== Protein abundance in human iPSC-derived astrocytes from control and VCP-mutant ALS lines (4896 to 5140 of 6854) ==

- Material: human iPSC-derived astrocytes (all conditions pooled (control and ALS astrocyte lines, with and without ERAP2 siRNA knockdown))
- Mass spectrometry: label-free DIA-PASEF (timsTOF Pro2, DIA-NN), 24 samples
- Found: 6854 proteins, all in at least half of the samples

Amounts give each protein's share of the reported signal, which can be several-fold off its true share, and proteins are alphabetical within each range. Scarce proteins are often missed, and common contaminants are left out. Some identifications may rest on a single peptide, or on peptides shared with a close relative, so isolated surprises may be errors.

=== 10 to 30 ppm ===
- ABCC3 (ATP-binding cassette sub-family C member 3) [O15438]
- ABCC4 (ATP-binding cassette sub-family C member 4) [O15439]
- ACBD6 (Acyl-CoA-binding domain-containing protein 6) [Q9BR61]
- AHDC1 (Transcription factor Gibbin) [Q5TGY3]
- AJUBA (LIM domain-containing protein ajuba) [Q96IF1]
- AKAP10 (A-kinase anchor protein 10, mitochondrial) [O43572]
- ANAPC1 (Anaphase-promoting complex subunit 1) [Q9H1A4]
- ANKRD13A (Ankyrin repeat domain-containing protein 13A) [Q8IZ07]
- APLF (Aprataxin and PNK-like factor) [Q8IW19]
- ASAP3 (Arf-GAP with SH3 domain, ANK repeat and PH domain-containing protein 3) [Q8TDY4]
- ATG4B (Cysteine protease ATG4B) [Q9Y4P1]
- ATP2B2 (Plasma membrane calcium-transporting ATPase 2) [Q01814]
- ATXN3 (Ataxin-3) [P54252]
- B4GALT1 (Beta-1,4-galactosyltransferase 1) [P15291]
- BGN (Biglycan) [P21810]
- BLOC1S4 (Biogenesis of lysosome-related organelles complex 1 subunit 4) [Q9NUP1]
- BRD3 (Bromodomain-containing protein 3) [Q15059]
- BSDC1 (BSD domain-containing protein 1) [Q9NW68]
- BTN2A1 (Butyrophilin subfamily 2 member A1) [Q7KYR7]
- BUD23 (18S rRNA (guanine-N(7))-methyltransferase) [O43709]
- C6orf120 (UPF0669 protein C6orf120) [Q7Z4R8]
- C9orf78 (Splicing factor C9orf78) [Q9NZ63]
- CAMK1 (Calcium/calmodulin-dependent protein kinase type 1) [Q14012]
- CAMSAP1 (Calmodulin-regulated spectrin-associated protein 1) [Q5T5Y3]
- CCDC137 (Coiled-coil domain-containing protein 137) [Q6PK04]
- CCDC86 (Coiled-coil domain-containing protein 86) [Q9H6F5]
- CCDC92 (Coiled-coil domain-containing protein 92) [Q53HC0]
- CCND1 (G1/S-specific cyclin-D1) [P24385]
- CDC37L1 (Hsp90 co-chaperone Cdc37-like 1) [Q7L3B6]
- CEP250 (Centrosome-associated protein CEP250) [Q9BV73]
- CERS6 (Ceramide synthase 6) [Q6ZMG9]
- CES3 (Carboxylesterase 3) [Q6UWW8]
- CHD3 (Chromodomain-helicase-DNA-binding protein 3) [Q12873]
- CHUK (Inhibitor of nuclear factor kappa-B kinase subunit alpha) [O15111]
- CIAO2A (Cytosolic iron-sulfur assembly component 2A) [Q9H5X1]
- CISD1 (CDGSH iron-sulfur domain-containing protein 1) [Q9NZ45]
- COG3 (Conserved oligomeric Golgi complex subunit 3) [Q96JB2]
- COMMD4 (COMM domain-containing protein 4) [Q9H0A8]
- CPPED1 (Serine/threonine-protein phosphatase CPPED1) [Q9BRF8]
- CREB1 (Cyclic AMP-responsive element-binding protein 1) [P16220]
- CTDP1 (RNA polymerase II subunit A C-terminal domain phosphatase) [Q9Y5B0]
- DDX20 (Probable ATP-dependent RNA helicase DDX20) [Q9UHI6]
- DDX52 (Probable ATP-dependent RNA helicase DDX52) [Q9Y2R4]
- DENND2A (DENN domain-containing protein 2A) [Q9ULE3]
- DNAJB12 (DnaJ homolog subfamily B member 12) [Q9NXW2]
- DNAJC16 (DnaJ homolog subfamily C member 16) [Q9Y2G8]
- DNAJC17 (DnaJ homolog subfamily C member 17) [Q9NVM6]
- DNAJC21 (DnaJ homolog subfamily C member 21) [Q5F1R6]
- DSG2 (Desmoglein-2) [Q14126]
- EARS2 (Nondiscriminating glutamyl-tRNA synthetase EARS2, mitochondrial) [Q5JPH6]
- EGFR (Epidermal growth factor receptor) [P00533]
- EHMT2 (Histone-lysine N-methyltransferase EHMT2) [Q96KQ7]
- EIF2S3B (Eukaryotic translation initiation factor 2 subunit 3B) [Q2VIR3]
- ELAVL2 (ELAV-like protein 2) [Q12926]
- ELOVL1 (Very long chain fatty acid elongase 1) [Q9BW60]
- ELP5 (Elongator complex protein 5) [Q8TE02]
- EPB41 (Protein 4.1) [P11171]
- EPB41L5 (Band 4.1-like protein 5) [Q9HCM4]
- ERBB2 (Receptor tyrosine-protein kinase erbB-2) [P04626]
- ESF1 (ESF1 homolog) [Q9H501]
- EVI5 (Ecotropic viral integration site 5 protein homolog) [O60447]
- EXTL3 (Exostosin-like 3) [O43909]
- FADS3 (Fatty acid desaturase 3) [Q9Y5Q0]
- FDX2 (Ferredoxin-2, mitochondrial) [Q6P4F2]
- FIBP (Acidic fibroblast growth factor intracellular-binding protein) [O43427]
- FOSL2 (Fos-related antigen 2) [P15408]
- GABARAPL2 (Gamma-aminobutyric acid receptor-associated protein-like 2) [P60520]
- GABPA (GA-binding protein alpha chain) [Q06546]
- GALNT12 (Polypeptide N-acetylgalactosaminyltransferase 12) [Q8IXK2]
- GALT (Galactose-1-phosphate uridylyltransferase) [P07902]
- GAS7 (Growth arrest-specific protein 7) [O60861]
- GASK1B (Golgi-associated kinase 1B) [Q6UWH4]
- GATC (Glutamyl-tRNA(Gln) amidotransferase subunit C, mitochondrial) [O43716]
- GDE1 (Glycerophosphodiester phosphodiesterase 1) [Q9NZC3]
- GET1 (Guided entry of tail-anchored proteins factor 1) [O00258]
- GFM2 (Ribosome-releasing factor 2, mitochondrial) [Q969S9]
- GPM6A (Neuronal membrane glycoprotein M6-a) [P51674]
- GTF2E1 (General transcription factor IIE subunit 1) [P29083]
- GTPBP8 (GTP-binding protein 8) [Q8N3Z3]
- GUCY1A2 (Guanylate cyclase soluble subunit alpha-2) [P33402]
- HEATR6 (HEAT repeat-containing protein 6) [Q6AI08]
- HLTF (Helicase-like transcription factor) [Q14527]
- HS3ST1 (Heparan sulfate glucosamine 3-O-sulfotransferase 1) [O14792]
- HSD17B11 (Estradiol 17-beta-dehydrogenase 11) [Q8NBQ5]
- ICMT (Protein-S-isoprenylcysteine O-methyltransferase) [O60725]
- ICOSLG (ICOS ligand) [O75144]
- IER3IP1 (Immediate early response 3-interacting protein 1) [Q9Y5U9]
- IFT74 (Intraflagellar transport protein 74 homolog) [Q96LB3]
- IMPACT (Protein IMPACT) [Q9P2X3]
- INTS10 (Integrator complex subunit 10) [Q9NVR2]
- INTS3 (Integrator complex subunit 3) [Q68E01]
- IP6K1 (Inositol hexakisphosphate kinase 1) [Q92551]
- IRAK1 (Interleukin-1 receptor-associated kinase 1) [P51617]
- JAK1 (Tyrosine-protein kinase JAK1) [P23458]
- KATNB1 (Katanin p80 WD40 repeat-containing subunit B1) [Q9BVA0]
- KCTD17 (BTB/POZ domain-containing protein KCTD17) [Q8N5Z5]
- KEAP1 (Kelch-like ECH-associated protein 1) [Q14145]
- KIAA2013 (Uncharacterized protein KIAA2013) [Q8IYS2]
- KLHL25 (Kelch-like protein 25) [Q9H0H3]
- KRT7 (Keratin, type II cytoskeletal 7) [P08729]
- KYAT1 (Kynurenine--oxoglutarate transaminase 1) [Q16773]
- LCMT2 (tRNA wybutosine-synthesizing protein 4) [O60294]
- LGALSL (Galectin-related protein) [Q3ZCW2]
- LIG1 (DNA ligase 1) [P18858]
- LPCAT3 (Lysophospholipid acyltransferase 5) [Q6P1A2]
- LPIN1 (Phosphatidate phosphatase LPIN1) [Q14693]
- LYRM2 (LYR motif-containing protein 2) [Q9NU23]
- LZTS1 (Leucine zipper putative tumor suppressor 1) [Q9Y250]
- MAN1C1 (Mannosyl-oligosaccharide 1,2-alpha-mannosidase IC) [Q9NR34]
- MAN2A2 (Alpha-mannosidase 2x) [P49641]
- MCM3AP (Germinal-center associated nuclear protein) [O60318]
- MDC1 (Mediator of DNA damage checkpoint protein 1) [Q14676]
- MED16 (Mediator of RNA polymerase II transcription subunit 16) [Q9Y2X0]
- MEGF8 (Multiple epidermal growth factor-like domains protein 8) [Q7Z7M0]
- METTL1 (tRNA (guanine-N(7)-)-methyltransferase) [Q9UBP6]
- MEX3A (RNA-binding protein MEX3A) [A1L020]
- MFN1 (Mitofusin-1) [Q8IWA4]
- MN1 (Transcriptional activator MN1) [Q10571]
- MOSPD2 (Motile sperm domain-containing protein 2) [Q8NHP6]
- MRPS17 (Small ribosomal subunit protein uS17m) [Q9Y2R5]
- MRPS24 (Small ribosomal subunit protein uS3m) [Q96EL2]
- MRPS30 (Large ribosomal subunit protein mL65) [Q9NP92]
- MTM1 (Myotubularin) [Q13496]
- MTNAP1 (Mitochondrial nucleoid-associated protein 1) [Q9BSJ5]
- MYCBP (c-Myc-binding protein) [Q99417]
- NDUFA7 (NADH dehydrogenase [ubiquinone] 1 alpha subcomplex subunit 7) [O95182]
- NDUFAF3 (NADH dehydrogenase [ubiquinone] 1 alpha subcomplex assembly factor 3) [Q9BU61]
- NEDD1 (Protein NEDD1) [Q8NHV4]
- NEDD9 (Enhancer of filamentation 1) [Q14511]
- NF1 (Neurofibromin) [P21359]
- NFATC4 (Nuclear factor of activated T-cells, cytoplasmic 4) [Q14934]
- NHSL1 (NHS-like protein 1) [Q5SYE7]
- NIPA1 (Magnesium transporter NIPA1) [Q7RTP0]
- NISCH (Nischarin) [Q9Y2I1]
- NRDE2 (Nuclear exosome regulator NRDE2) [Q9H7Z3]
- NRP1 (Neuropilin-1) [O14786]
- NSA2 (Ribosome biogenesis protein NSA2 homolog) [O95478]
- NUDT11 (Diphosphoinositol polyphosphate phosphohydrolase 3-beta) [Q96G61]
- NUDT12 (NAD-capped RNA hydrolase NUDT12) [Q9BQG2]
- PACSIN3 (Protein kinase C and casein kinase substrate in neurons protein 3) [Q9UKS6]
- PALM2
- PAN3 (PAN2-PAN3 deadenylation complex subunit PAN3) [Q58A45]
- PCDHB5 (Protocadherin beta-5) [Q9Y5E4]
- PDCD2L (Programmed cell death protein 2-like) [Q9BRP1]
- PDGFRB (Platelet-derived growth factor receptor beta) [P09619]
- PEG10 (Retrotransposon-derived protein PEG10) [Q86TG7]
- PHF2 (Lysine-specific demethylase PHF2) [O75151]
- PIK3R4 (Phosphoinositide 3-kinase regulatory subunit 4) [Q99570]
- PMS2 (Mismatch repair endonuclease PMS2) [P54278]
- POLR2G (DNA-directed RNA polymerase II subunit RPB7) [P62487]
- PPWD1 (Peptidylprolyl isomerase domain and WD repeat-containing protein 1) [Q96BP3]
- PSME4 (Proteasome activator complex subunit 4) [Q14997]
- PTPN14 (Tyrosine-protein phosphatase non-receptor type 14) [Q15678]
- PTPN9 (Tyrosine-protein phosphatase non-receptor type 9) [P43378]
- QRSL1 (Glutamyl-tRNA(Gln) amidotransferase subunit A, mitochondrial) [Q9H0R6]
- RAB11FIP5 (Rab11 family-interacting protein 5) [Q9BXF6]
- RAB3A (Ras-related protein Rab-3A) [P20336]
- RAB3D (Ras-related protein Rab-3D) [O95716]
- RALBP1 (RalA-binding protein 1) [Q15311]
- RALGAPA1 (Ral GTPase-activating protein subunit alpha-1) [Q6GYQ0]
- RAPGEF1 (Rap guanine nucleotide exchange factor 1) [Q13905]
- RBM27 (RNA-binding protein 27) [Q9P2N5]
- RBM4B (RNA-binding protein 4B) [Q9BQ04]
- RBM7 (RNA-binding protein 7) [Q9Y580]
- RBMXL1 (RNA binding motif protein, X-linked-like-1) [Q96E39]
- RBSN (Rabenosyn-5) [Q9H1K0]
- RFX1 (MHC class II regulatory factor RFX1) [P22670]
- RHBDD1 (Rhomboid-related protein 4) [Q8TEB9]
- RHOB (Rho-related GTP-binding protein RhoB) [P62745]
- RNF41 (E3 ubiquitin-protein ligase NRDP1) [Q9H4P4]
- ROR1 (Inactive tyrosine-protein kinase transmembrane receptor ROR1) [Q01973]
- RPL26L1 (Ribosomal protein uL24-like) [Q9UNX3]
- SALL2 (Sal-like protein 2) [Q9Y467]
- SAMD4B (Protein Smaug homolog 2) [Q5PRF9]
- SBF2 (Myotubularin-related protein 13) [Q86WG5]
- SCAF1 (Splicing factor, arginine/serine-rich 19) [Q9H7N4]
- SCAMP2 (Secretory carrier-associated membrane protein 2) [O15127]
- SDAD1 (Protein SDA1 homolog) [Q9NVU7]
- SDR39U1 (Epimerase family protein SDR39U1) [Q9NRG7]
- SELENOO (Protein adenylyltransferase SelO, mitochondrial) [Q9BVL4]
- SGPP1 (Sphingosine-1-phosphate phosphatase 1) [Q9BX95]
- SLC25A46 (Mitochondrial outer membrane protein SLC25A46) [Q96AG3]
- SLC33A1 (Acetyl-coenzyme A transporter 1) [O00400]
- SLC36A2 (Proton-coupled amino acid transporter 2) [Q495M3]
- SLC9A7 (Sodium/hydrogen exchanger 7) [Q96T83]
- SLFNL1 (Schlafen-like protein 1) [Q499Z3]
- SMG1 (Serine/threonine-protein kinase SMG1) [Q96Q15]
- SMG7 (Nonsense-mediated mRNA decay factor SMG7) [Q92540]
- SNTA1 (Alpha-1-syntrophin) [Q13424]
- SNX11 (Sorting nexin-11) [Q9Y5W9]
- SNX24 (Sorting nexin-24) [Q9Y343]
- SNX8 (Sorting nexin-8) [Q9Y5X2]
- SOAT1 (Sterol O-acyltransferase 1) [P35610]
- SOX30 (Transcription factor SOX-30) [O94993]
- SPAG1 (Sperm-associated antigen 1) [Q07617]
- SPAG5 (Sperm-associated antigen 5) [Q96R06]
- SPATA18 (Mitochondria-eating protein) [Q8TC71]
- SPATA5L1
- SPATS2 (Spermatogenesis-associated serine-rich protein 2) [Q86XZ4]
- SRPK1 (SRSF protein kinase 1) [Q96SB4]
- STK33 (Serine/threonine-protein kinase 33) [Q9BYT3]
- STK38 (Serine/threonine-protein kinase 38) [Q15208]
- STXBP4 (Syntaxin-binding protein 4) [Q6ZWJ1]
- SUPT4H1 (Transcription elongation factor SPT4) [P63272]
- TAF6 (Transcription initiation factor TFIID subunit 6) [P49848]
- TAF7 (Transcription initiation factor TFIID subunit 7) [Q15545]
- TANK (TRAF family member-associated NF-kappa-B activator) [Q92844]
- TASOR (Protein TASOR) [Q9UK61]
- TCEAL1 (Transcription elongation factor A protein-like 1) [Q15170]
- TCTN3 (Tectonic-3) [Q6NUS6]
- TDRKH (Tudor and KH domain-containing protein) [Q9Y2W6]
- TFE3 (Transcription factor E3) [P19532]
- THG1L (Probable tRNA(His) guanylyltransferase) [Q9NWX6]
- TK2 (Thymidine kinase 2, mitochondrial) [O00142]
- TLE3 (Transducin-like enhancer protein 3) [Q04726]
- TMEM30A (Cell cycle control protein 50A) [Q9NV96]
- TRAPPC6B (Trafficking protein particle complex subunit 6B) [Q86SZ2]
- TRIM33 (E3 ubiquitin-protein ligase TRIM33) [Q9UPN9]
- TRIP11 (Thyroid receptor-interacting protein 11) [Q15643]
- TRMT1 (tRNA (guanine(26)-N(2))-dimethyltransferase) [Q9NXH9]
- TTC13 (Tetratricopeptide repeat protein 13) [Q8NBP0]
- TTC8 (Tetratricopeptide repeat protein 8) [Q8TAM2]
- TTI1 (TELO2-interacting protein 1 homolog) [O43156]
- TXLNG (Gamma-taxilin) [Q9NUQ3]
- UBAC1 (Ubiquitin-associated domain-containing protein 1) [Q9BSL1]
- UCKL1 (Uridine-cytidine kinase-like 1) [Q9NWZ5]
- USP16 (Ubiquitin carboxyl-terminal hydrolase 16) [Q9Y5T5]
- USP25 (Ubiquitin carboxyl-terminal hydrolase 25) [Q9UHP3]
- VEZT (Vezatin) [Q9HBM0]
- VPS41 (Vacuolar protein sorting-associated protein 41 homolog) [P49754]
- WASHC2A (WASH complex subunit 2A) [Q641Q2]
- WBP4 (WW domain-binding protein 4) [O75554]
- YJU2 (Splicing factor YJU2) [Q9BW85]
- YPEL5 (Protein yippee-like 5) [P62699]
- YRDC (Threonylcarbamoyl-AMP synthase) [Q86U90]
- YTHDC2 (3'-5' RNA helicase YTHDC2) [Q9H6S0]
- YTHDF1 (YTH domain-containing family protein 1) [Q9BYJ9]
- ZC3H7A (Zinc finger CCCH domain-containing protein 7A) [Q8IWR0]
- ZC3HC1 (Zinc finger C3HC-type protein 1) [Q86WB0]
- ZDHHC13 (Palmitoyltransferase ZDHHC13) [Q8IUH4]
- ZMYM4 (Zinc finger MYM-type protein 4) [Q5VZL5]
- ZNF22 (Zinc finger protein 22) [P17026]
- ZNFX1 (NFX1-type zinc finger-containing protein 1) [Q9P2E3]
- ZNRF2 (E3 ubiquitin-protein ligase ZNRF2) [Q8NHG8]
- ZSWIM8 (Zinc finger SWIM domain-containing protein 8) [A7E2V4]